# Proteins in mitochondria isolated from human Flp-In T-REx 293 (HEK293) cells (rows 1–265 of 6909)

Mitochondria were isolated from unmodified human Flp-In T-REx 293 cells, a HEK293 derivative, by cell homogenization and differential centrifugation. The resulting fraction was digested and analysed by label-free data-independent mass spectrometry. These cells serve as the wild-type reference for a study of the TIM23 protein import translocase.

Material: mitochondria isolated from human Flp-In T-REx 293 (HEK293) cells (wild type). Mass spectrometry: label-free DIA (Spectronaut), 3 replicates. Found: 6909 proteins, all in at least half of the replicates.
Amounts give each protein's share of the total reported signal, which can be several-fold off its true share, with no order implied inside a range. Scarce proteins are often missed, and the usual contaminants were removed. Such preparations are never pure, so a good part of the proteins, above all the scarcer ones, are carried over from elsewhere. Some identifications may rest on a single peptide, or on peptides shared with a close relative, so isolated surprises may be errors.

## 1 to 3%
{"Symbol": "H2AZ1/H2AZ2", "Description": "Histone H2A.Z"}

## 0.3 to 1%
{"Gene name": "ACTG1", "Protein name": "Actin, cytoplasmic 2"}
{"Gene name": "ALDOA", "Protein name": "Fructose-bisphosphate aldolase A"}
{"Gene name": "ATP5F1A", "Protein name": "ATP synthase F(1) complex subunit alpha, mitochondrial"}
{"Gene name": "ATP5F1B", "Protein name": "ATP synthase F(1) complex subunit beta, mitochondrial"}
{"Gene name": "C1QBP", "Protein name": "Complement component 1 Q subcomponent-binding protein, mitochondrial"}
{"Gene name": "CALR", "Protein name": "Calreticulin"}
{"Gene name": "COX17", "Protein name": "Cytochrome c oxidase copper chaperone"}
{"Gene name": "GAPDH", "Protein name": "Glyceraldehyde-3-phosphate dehydrogenase"}
{"Gene name": "H1-4", "Protein name": "Histone H1.4"}
{"Gene name": "H2BC17", "Protein name": "Histone H2B type 1-O"}
{"Gene name": "H3C1/H3-3A/H3-4/…", "Protein name": "Histone H3.1"}
{"Gene name": "H4C1", "Protein name": "Histone H4"}
{"Gene name": "HSP90B1", "Protein name": "Endoplasmin"}
{"Gene name": "HSPA9", "Protein name": "Stress-70 protein, mitochondrial"}
{"Gene name": "HSPD1", "Protein name": "60 kDa heat shock protein, mitochondrial"}
{"Gene name": "HSPE1", "Protein name": "10 kDa heat shock protein, mitochondrial"}
{"Gene name": "LRRC59", "Protein name": "Leucine-rich repeat-containing protein 59"}
{"Gene name": "MDH2", "Protein name": "Malate dehydrogenase, mitochondrial"}
{"Gene name": "MRPL12", "Protein name": "Large ribosomal subunit protein bL12m"}
{"Gene name": "PDIA3", "Protein name": "Protein disulfide-isomerase A3"}
{"Gene name": "PDIA6", "Protein name": "Protein disulfide-isomerase A6"}
{"Gene name": "PHB1", "Protein name": "Prohibitin 1"}
{"Gene name": "PLP2", "Protein name": "Proteolipid protein 2"}
{"Gene name": "PPIB", "Protein name": "Peptidyl-prolyl cis-trans isomerase B"}
{"Gene name": "PRDX1", "Protein name": "Peroxiredoxin-1"}
{"Gene name": "PRDX3", "Protein name": "Thioredoxin-dependent peroxide reductase, mitochondrial"}
{"Gene name": "RPS27A", "Protein name": "Ubiquitin-ribosomal protein eS31 fusion protein"}
{"Gene name": "SLC25A5", "Protein name": "ADP/ATP translocase 2"}

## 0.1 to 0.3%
{"Gene": "ACAT1", "Protein name": "Acetyl-CoA acetyltransferase, mitochondrial"}
{"Gene": "ACTA2/ACTG2", "Protein name": "Actin, aortic smooth muscle"}
{"Gene": "ACTN4", "Protein name": "Alpha-actinin-4"}
{"Gene": "AIFM1", "Protein name": "Apoptosis-inducing factor 1, mitochondrial"}
{"Gene": "AK2", "Protein name": "Adenylate kinase 2, mitochondrial"}
{"Gene": "ALDH18A1", "Protein name": "Delta-1-pyrroline-5-carboxylate synthase"}
{"Gene": "ANXA2", "Protein name": "Annexin A2"}
{"Gene": "ATAD3A", "Protein name": "ATPase family AAA domain-containing protein 3A"}
{"Gene": "ATP1A1", "Protein name": "Sodium/potassium-transporting ATPase subunit alpha-1"}
{"Gene": "ATP1B3", "Protein name": "Sodium/potassium-transporting ATPase subunit beta-3"}
{"Gene": "ATP5F1C", "Protein name": "ATP synthase F(1) complex subunit gamma, mitochondrial"}
{"Gene": "ATP5F1D", "Protein name": "ATP synthase F(1) complex subunit delta, mitochondrial"}
{"Gene": "ATP5ME", "Protein name": "ATP synthase F(0) complex subunit e, mitochondrial"}
{"Gene": "ATP5MF", "Protein name": "ATP synthase F(0) complex subunit f, mitochondrial"}
{"Gene": "ATP5MG", "Protein name": "ATP synthase F(0) complex subunit g, mitochondrial"}
{"Gene": "ATP5PD", "Protein name": "ATP synthase peripheral stalk subunit d, mitochondrial"}
{"Gene": "ATP5PF", "Protein name": "ATP synthase peripheral stalk subunit F6, mitochondrial"}
{"Gene": "ATP5PO", "Protein name": "ATP synthase peripheral stalk subunit OSCP, mitochondrial"}
{"Gene": "BANF1", "Protein name": "Barrier-to-autointegration factor"}
{"Gene": "BSG", "Protein name": "Basigin"}
{"Gene": "CALM1/CALM2/CALM3", "Protein name": "Calmodulin-1"}
{"Gene": "CALU", "Protein name": "Calumenin"}
{"Gene": "CANX", "Protein name": "Calnexin"}
{"Gene": "COX4I1", "Protein name": "Cytochrome c oxidase subunit 4 isoform 1, mitochondrial"}
{"Gene": "COX5A", "Protein name": "Cytochrome c oxidase subunit 5A, mitochondrial"}
{"Gene": "COX5B", "Protein name": "Cytochrome c oxidase subunit 5B, mitochondrial"}
{"Gene": "COX6B1", "Protein name": "Cytochrome c oxidase subunit 6B1"}
{"Gene": "COX6C", "Protein name": "Cytochrome c oxidase subunit 6C"}
{"Gene": "COX7A2", "Protein name": "Cytochrome c oxidase subunit 7A2, mitochondrial"}
{"Gene": "CS", "Protein name": "Citrate synthase, mitochondrial"}
{"Gene": "CYB5B", "Protein name": "Cytochrome b5 type B"}
{"Gene": "DAD1", "Protein name": "Dolichyl-diphosphooligosaccharide--protein glycosyltransferase subunit DAD1"}
{"Gene": "EEF1A1", "Protein name": "Elongation factor 1-alpha 1"}
{"Gene": "EEF2", "Protein name": "Elongation factor 2"}
{"Gene": "ENO1", "Protein name": "Alpha-enolase"}
{"Gene": "ERP29", "Protein name": "Endoplasmic reticulum resident protein 29"}
{"Gene": "ETFB", "Protein name": "Electron transfer flavoprotein subunit beta"}
{"Gene": "GANAB", "Protein name": "Neutral alpha-glucosidase AB"}
{"Gene": "GATD3", "Protein name": "Glutamine amidotransferase-like class 1 domain-containing protein 3, mitochondrial"}
{"Gene": "GLA", "Protein name": "Alpha-galactosidase A"}
{"Gene": "GNB1", "Protein name": "Guanine nucleotide-binding protein G(I)/G(S)/G(T) subunit beta-1"}
{"Gene": "GNB2", "Protein name": "Guanine nucleotide-binding protein G(I)/G(S)/G(T) subunit beta-2"}
{"Gene": "GNG5", "Protein name": "Guanine nucleotide-binding protein G(I)/G(S)/G(O) subunit gamma-5"}
{"Gene": "GOT2", "Protein name": "Aspartate aminotransferase, mitochondrial"}
{"Gene": "H2BC12/H2BC12L/H2BC4", "Protein name": "Histone H2B type 1-K"}
{"Gene": "HEG1", "Protein name": "Protein HEG homolog 1"}
{"Gene": "HNRNPA1", "Protein name": "Heterogeneous nuclear ribonucleoprotein A1"}
{"Gene": "HNRNPA2B1", "Protein name": "Heterogeneous nuclear ribonucleoproteins A2/B1"}
{"Gene": "HNRNPK", "Protein name": "Heterogeneous nuclear ribonucleoprotein K"}
{"Gene": "HSP90AB1", "Protein name": "Heat shock protein HSP 90-beta"}
{"Gene": "HSPA1A/HSPA1B", "Protein name": "Heat shock 70 kDa protein 1A"}
{"Gene": "HSPA5", "Protein name": "Endoplasmic reticulum chaperone BiP"}
{"Gene": "HSPA8", "Protein name": "Heat shock cognate 71 kDa protein"}
{"Gene": "IDH3A", "Protein name": "Isocitrate dehydrogenase [NAD] subunit alpha, mitochondrial"}
{"Gene": "LAMP2", "Protein name": "Lysosome-associated membrane glycoprotein 2"}
{"Gene": "MARCKSL1", "Protein name": "MARCKS-related protein"}
{"Gene": "MIF", "Protein name": "Macrophage migration inhibitory factor"}
{"Gene": "MT-ATP8", "Protein name": "ATP synthase F(0) complex subunit 8"}
{"Gene": "MT-CO2", "Protein name": "Cytochrome c oxidase subunit 2"}
{"Gene": "MYL12B/MYL12A", "Protein name": "Myosin regulatory light chain 12B"}
{"Gene": "MYL6", "Protein name": "Myosin light polypeptide 6"}
{"Gene": "NDUFA2", "Protein name": "NADH dehydrogenase [ubiquinone] 1 alpha subcomplex subunit 2"}
{"Gene": "NDUFA4", "Protein name": "Cytochrome c oxidase subunit NDUFA4"}
{"Gene": "NDUFAB1", "Protein name": "Acyl carrier protein, mitochondrial"}
{"Gene": "OAT", "Protein name": "Ornithine aminotransferase, mitochondrial"}
{"Gene": "P4HB", "Protein name": "Protein disulfide-isomerase"}
{"Gene": "PDIA4", "Protein name": "Protein disulfide-isomerase A4"}
{"Gene": "PGAM5", "Protein name": "Serine/threonine-protein phosphatase PGAM5, mitochondrial"}
{"Gene": "PGRMC1", "Protein name": "Membrane-associated progesterone receptor component 1"}
{"Gene": "PHB2", "Protein name": "Prohibitin-2"}
{"Gene": "PKM", "Protein name": "Pyruvate kinase PKM"}
{"Gene": "PPIA", "Protein name": "Peptidyl-prolyl cis-trans isomerase A"}
{"Gene": "PPIF", "Protein name": "Peptidyl-prolyl cis-trans isomerase F, mitochondrial"}
{"Gene": "PRDX4", "Protein name": "Peroxiredoxin-4"}
{"Gene": "PRDX5", "Protein name": "Peroxiredoxin-5, mitochondrial"}
{"Gene": "PRKCSH", "Protein name": "Glucosidase 2 subunit beta"}
{"Gene": "RAB11A", "Protein name": "Ras-related protein Rab-11A"}
{"Gene": "RAB7A", "Protein name": "Ras-related protein Rab-7a"}
{"Gene": "RAC3", "Protein name": "Ras-related C3 botulinum toxin substrate 3"}
{"Gene": "RAP1B", "Protein name": "Ras-related protein Rap-1b"}
{"Gene": "RPL12", "Protein name": "Large ribosomal subunit protein uL11"}
{"Gene": "RPL18", "Protein name": "Large ribosomal subunit protein eL18"}
{"Gene": "RPL27A", "Protein name": "Large ribosomal subunit protein uL15"}
{"Gene": "RPL36", "Protein name": "Large ribosomal subunit protein eL36"}
{"Gene": "RPLP2", "Protein name": "Large ribosomal subunit protein P2"}
{"Gene": "RPN1", "Protein name": "Dolichyl-diphosphooligosaccharide--protein glycosyltransferase subunit 1"}
{"Gene": "RPS28", "Protein name": "Small ribosomal subunit protein eS28"}
{"Gene": "RPS6", "Protein name": "Small ribosomal subunit protein eS6"}
{"Gene": "S100A10", "Protein name": "Protein S100-A10"}
{"Gene": "SFXN1", "Protein name": "Sideroflexin-1"}
{"Gene": "SHMT2", "Protein name": "Serine hydroxymethyltransferase, mitochondrial"}
{"Gene": "SLC1A5", "Protein name": "Neutral amino acid transporter B(0)"}
{"Gene": "SLC25A1", "Protein name": "Tricarboxylate transport protein, mitochondrial"}
{"Gene": "SLC25A3", "Protein name": "Solute carrier family 25 member 3"}
{"Gene": "SLC25A4", "Protein name": "ADP/ATP translocase 1"}
{"Gene": "SLC25A6", "Protein name": "ADP/ATP translocase 3"}
{"Gene": "SLIRP", "Protein name": "SRA stem-loop-interacting RNA-binding protein, mitochondrial"}
{"Gene": "SOD2", "Protein name": "Superoxide dismutase [Mn], mitochondrial"}
{"Gene": "SSBP1", "Protein name": "Single-stranded DNA-binding protein, mitochondrial"}
{"Gene": "SSR1", "Protein name": "Translocon-associated protein subunit alpha"}
{"Gene": "STMN1", "Protein name": "Stathmin"}
{"Gene": "STOML2", "Protein name": "Stomatin-like protein 2, mitochondrial"}
{"Gene": "SUB1", "Protein name": "Activated RNA polymerase II transcriptional coactivator p15"}
{"Gene": "TFAM", "Protein name": "Transcription factor A, mitochondrial"}
{"Gene": "TIMM13", "Protein name": "Mitochondrial import inner membrane translocase subunit Tim13"}
{"Gene": "TMEM109", "Protein name": "Voltage-gated monoatomic cation channel TMEM109"}
{"Gene": "TMX1", "Protein name": "Thioredoxin-related transmembrane protein 1"}
{"Gene": "TRAP1", "Protein name": "Heat shock protein 75 kDa, mitochondrial"}
{"Gene": "TUBA1B", "Protein name": "Tubulin alpha-1B chain"}
{"Gene": "TUBB", "Protein name": "Tubulin beta chain"}
{"Gene": "TUBB4B", "Protein name": "Tubulin beta-4B chain"}
{"Gene": "TUFM", "Protein name": "Elongation factor Tu, mitochondrial"}
{"Gene": "TXNDC5", "Protein name": "Thioredoxin domain-containing protein 5"}
{"Gene": "UQCRFS1", "Protein name": "Cytochrome b-c1 complex subunit Rieske, mitochondrial"}
{"Gene": "UQCRH", "Protein name": "Cytochrome b-c1 complex subunit 6, mitochondrial"}
{"Gene": "VAMP3", "Protein name": "Vesicle-associated membrane protein 3"}
{"Gene": "VAPA", "Protein name": "Vesicle-associated membrane protein-associated protein A"}
{"Gene": "VDAC1", "Protein name": "Non-selective voltage-gated ion channel VDAC1"}
{"Gene": "VDAC2", "Protein name": "Non-selective voltage-gated ion channel VDAC2"}
{"Gene": "VDAC3", "Protein name": "Non-selective voltage-gated ion channel VDAC3"}
{"Gene": "VMA21", "Protein name": "Vacuolar ATPase assembly integral membrane protein VMA21"}

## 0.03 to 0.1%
{"Gene": "ACAA2", "Protein": "3-ketoacyl-CoA thiolase, mitochondrial"}
{"Gene": "ACADM", "Protein": "Medium-chain specific acyl-CoA dehydrogenase, mitochondrial"}
{"Gene": "ALDH2", "Protein": "Aldehyde dehydrogenase, mitochondrial"}
{"Gene": "ARF1", "Protein": "ADP-ribosylation factor 1"}
{"Gene": "ARL6IP5", "Protein": "PRA1 family protein 3"}
{"Gene": "ATP1B1", "Protein": "Sodium/potassium-transporting ATPase subunit beta-1"}
{"Gene": "ATP2A2", "Protein": "Sarcoplasmic/endoplasmic reticulum calcium ATPase 2"}
{"Gene": "ATP5MK", "Protein": "ATP synthase F(0) complex subunit k, mitochondrial"}
{"Gene": "B2M", "Protein": "Beta-2-microglobulin"}
{"Gene": "BASP1", "Protein": "Brain acid soluble protein 1"}
{"Gene": "BCAP31", "Protein": "B-cell receptor-associated protein 31"}
{"Gene": "CD81", "Protein": "CD81 antigen"}
{"Gene": "CD9", "Protein": "CD9 antigen"}
{"Gene": "CDC42", "Protein": "Cell division control protein 42 homolog"}
{"Gene": "CHCHD2", "Protein": "Coiled-coil-helix-coiled-coil-helix domain-containing protein 2"}
{"Gene": "CHCHD3", "Protein": "MICOS complex subunit MIC19"}
{"Gene": "CISD2", "Protein": "CDGSH iron-sulfur domain-containing protein 2"}
{"Gene": "CKAP4", "Protein": "Cytoskeleton-associated protein 4"}
{"Gene": "CKB", "Protein": "Creatine kinase B-type"}
{"Gene": "CKMT1A", "Protein": "Creatine kinase U-type, mitochondrial"}
{"Gene": "CMC1", "Protein": "COX assembly mitochondrial protein homolog"}
{"Gene": "CNPY2", "Protein": "Protein canopy homolog 2"}
{"Gene": "COA6", "Protein": "Cytochrome c oxidase assembly factor 6 homolog"}
{"Gene": "COX7C", "Protein": "Cytochrome c oxidase subunit 7C, mitochondrial"}
{"Gene": "CTSB", "Protein": "Cathepsin B"}
{"Gene": "CYB5R3", "Protein": "NADH-cytochrome b5 reductase 3"}
{"Gene": "CYC1", "Protein": "Cytochrome c1, heme protein, mitochondrial"}
{"Gene": "DDOST", "Protein": "Dolichyl-diphosphooligosaccharide--protein glycosyltransferase 48 kDa subunit"}
{"Gene": "DLD", "Protein": "Dihydrolipoyl dehydrogenase, mitochondrial"}
{"Gene": "DLST", "Protein": "Dihydrolipoyllysine-residue succinyltransferase component of 2-oxoglutarate dehydrogenase complex, mitochondrial"}
{"Gene": "ECH1", "Protein": "Delta(3,5)-Delta(2,4)-dienoyl-CoA isomerase, mitochondrial"}
{"Gene": "EMC6", "Protein": "ER membrane protein complex subunit 6"}
{"Gene": "ENO2", "Protein": "Gamma-enolase"}
{"Gene": "ETFA", "Protein": "Electron transfer flavoprotein subunit alpha, mitochondrial"}
{"Gene": "GCSH", "Protein": "Glycine cleavage system H protein, mitochondrial"}
{"Gene": "GK", "Protein": "Glycerol kinase"}
{"Gene": "GLRX5", "Protein": "Glutaredoxin-related protein 5, mitochondrial"}
{"Gene": "GLUD1", "Protein": "Glutamate dehydrogenase 1, mitochondrial"}
{"Gene": "GNAS", "Protein": "Guanine nucleotide-binding protein G(s) subunit alpha isoforms short"}
{"Gene": "GNG12", "Protein": "Guanine nucleotide-binding protein G(I)/G(S)/G(O) subunit gamma-12"}
{"Gene": "GRPEL1", "Protein": "GrpE protein homolog 1, mitochondrial"}
{"Gene": "HACD3", "Protein": "Very-long-chain (3R)-3-hydroxyacyl-CoA dehydratase 3"}
{"Gene": "HLA-A", "Protein": "HLA class I histocompatibility antigen, A alpha chain"}
{"Gene": "HLA-B", "Protein": "HLA class I histocompatibility antigen, B alpha chain"}
{"Gene": "HM13", "Protein": "Signal peptide peptidase"}
{"Gene": "HMGB1", "Protein": "High mobility group protein B1"}
{"Gene": "HNRNPC", "Protein": "Heterogeneous nuclear ribonucleoproteins C1/C2"}
{"Gene": "HNRNPD", "Protein": "Heterogeneous nuclear ribonucleoprotein D0"}
{"Gene": "HNRNPH1", "Protein": "Heterogeneous nuclear ribonucleoprotein H"}
{"Gene": "HSD17B10", "Protein": "3-hydroxyacyl-CoA dehydrogenase type-2"}
{"Gene": "HSPA1L", "Protein": "Heat shock 70 kDa protein 1-like"}
{"Gene": "IRS4", "Protein": "Insulin receptor substrate 4"}
{"Gene": "KRT8", "Protein": "Keratin, type II cytoskeletal 8"}
{"Gene": "LAMP1", "Protein": "Lysosome-associated membrane glycoprotein 1"}
{"Gene": "LIN7C", "Protein": "Protein lin-7 homolog C"}
{"Gene": "LMAN2", "Protein": "Vesicular integral-membrane protein VIP36"}
{"Gene": "LRPPRC", "Protein": "Leucine-rich PPR motif-containing protein, mitochondrial"}
{"Gene": "MGST2", "Protein": "Microsomal glutathione S-transferase 2"}
{"Gene": "MRPL34", "Protein": "Large ribosomal subunit protein bL34m"}
{"Gene": "NDUFAF2", "Protein": "NADH dehydrogenase [ubiquinone] 1 alpha subcomplex assembly factor 2"}
{"Gene": "NDUFS3", "Protein": "NADH dehydrogenase [ubiquinone] iron-sulfur protein 3, mitochondrial"}
{"Gene": "NDUFS8", "Protein": "NADH dehydrogenase [ubiquinone] iron-sulfur protein 8, mitochondrial"}
{"Gene": "NME2", "Protein": "Nucleoside diphosphate kinase B"}
{"Gene": "OSTC", "Protein": "Oligosaccharyltransferase complex subunit OSTC"}
{"Gene": "PCBP2", "Protein": "Poly(rC)-binding protein 2"}
{"Gene": "PDHA1", "Protein": "Pyruvate dehydrogenase E1 component subunit alpha, somatic form, mitochondrial"}
{"Gene": "PDHB", "Protein": "Pyruvate dehydrogenase E1 component subunit beta, mitochondrial"}
{"Gene": "PFN1", "Protein": "Profilin-1"}
{"Gene": "PMPCB", "Protein": "Mitochondrial-processing peptidase subunit beta"}
{"Gene": "PPP1CC", "Protein": "Serine/threonine-protein phosphatase PP1-gamma catalytic subunit"}
{"Gene": "PRDX2", "Protein": "Peroxiredoxin-2"}
{"Gene": "PSAP", "Protein": "Prosaposin"}
{"Gene": "RAB1A", "Protein": "Ras-related protein Rab-1A"}
{"Gene": "RAB5C", "Protein": "Ras-related protein Rab-5C"}
{"Gene": "RAC1", "Protein": "Ras-related C3 botulinum toxin substrate 1"}
{"Gene": "RCN1", "Protein": "Reticulocalbin-1"}
{"Gene": "RDX", "Protein": "Radixin"}
{"Gene": "REEP5", "Protein": "Receptor expression-enhancing protein 5"}
{"Gene": "RHOA", "Protein": "Transforming protein RhoA"}
{"Gene": "RPL10", "Protein": "Large ribosomal subunit protein uL16"}
{"Gene": "RPL11", "Protein": "Large ribosomal subunit protein uL5"}
{"Gene": "RPL13A", "Protein": "Large ribosomal subunit protein uL13"}
{"Gene": "RPL14", "Protein": "Large ribosomal subunit protein eL14"}
{"Gene": "RPL31", "Protein": "Large ribosomal subunit protein eL31"}
{"Gene": "RPL4", "Protein": "Large ribosomal subunit protein uL4"}
{"Gene": "RPL6", "Protein": "Large ribosomal subunit protein eL6"}
{"Gene": "RPLP0", "Protein": "Large ribosomal subunit protein uL10"}
{"Gene": "RPS10", "Protein": "Small ribosomal subunit protein eS10"}
{"Gene": "RPS14", "Protein": "Small ribosomal subunit protein uS11"}
{"Gene": "RPS18", "Protein": "Small ribosomal subunit protein uS13"}
{"Gene": "RPS19", "Protein": "Small ribosomal subunit protein eS19"}
{"Gene": "RPS25", "Protein": "Small ribosomal subunit protein eS25"}
{"Gene": "SDHA", "Protein": "Succinate dehydrogenase [ubiquinone] flavoprotein subunit, mitochondrial"}
{"Gene": "SDHB", "Protein": "Succinate dehydrogenase [ubiquinone] iron-sulfur subunit, mitochondrial"}
{"Gene": "SEC61B", "Protein": "Protein transport protein Sec61 subunit beta"}
{"Gene": "SLC3A2", "Protein": "Amino acid transporter heavy chain SLC3A2"}
{"Gene": "SRSF3", "Protein": "Serine/arginine-rich splicing factor 3"}
{"Gene": "STT3A", "Protein": "Dolichyl-diphosphooligosaccharide--protein glycosyltransferase subunit STT3A"}
{"Gene": "SUMO2", "Protein": "Small ubiquitin-related modifier 2"}
{"Gene": "TIMM44", "Protein": "Mitochondrial import inner membrane translocase subunit TIM44"}
{"Gene": "TIMM50", "Protein": "Mitochondrial import inner membrane translocase subunit TIM50"}
{"Gene": "TIMM8A", "Protein": "Mitochondrial import inner membrane translocase subunit Tim8 A"}
{"Gene": "TIMM8B", "Protein": "Mitochondrial import inner membrane translocase subunit Tim8 B"}
{"Gene": "TMEM97", "Protein": "Sigma intracellular receptor 2"}
{"Gene": "TOMM20", "Protein": "Mitochondrial import receptor subunit TOM20 homolog"}
{"Gene": "TOMM22", "Protein": "Mitochondrial import receptor subunit TOM22 homolog"}
{"Gene": "TOMM5", "Protein": "Mitochondrial import receptor subunit TOM5 homolog"}
{"Gene": "TSFM", "Protein": "Elongation factor Ts, mitochondrial"}
{"Gene": "UQCRB", "Protein": "Cytochrome b-c1 complex subunit 7"}
{"Gene": "UQCRC1", "Protein": "Cytochrome b-c1 complex subunit 1, mitochondrial"}
{"Gene": "UQCRC2", "Protein": "Cytochrome b-c1 complex subunit 2, mitochondrial"}
{"Gene": "UQCRQ", "Protein": "Cytochrome b-c1 complex subunit 8"}
{"Gene": "VIM", "Protein": "Vimentin"}
{"Gene": "YBX1", "Protein": "Y-box-binding protein 1"}
{"Gene": "YWHAE", "Protein": "14-3-3 protein epsilon"}

Mitochondrial matrix and inner membrane proteins such as HSPE1, HSPD1, HSPA9, MDH2, PRDX3, the ATP synthase subunits and the ADP/ATP carrier SLC25A5 rank highly. Histones, cytoskeletal proteins and ER proteins such as calreticulin, PDIA6 and endoplasmin also rank near the top. Differential centrifugation yields a crude mitochondrial fraction that still carries nuclear and ER material.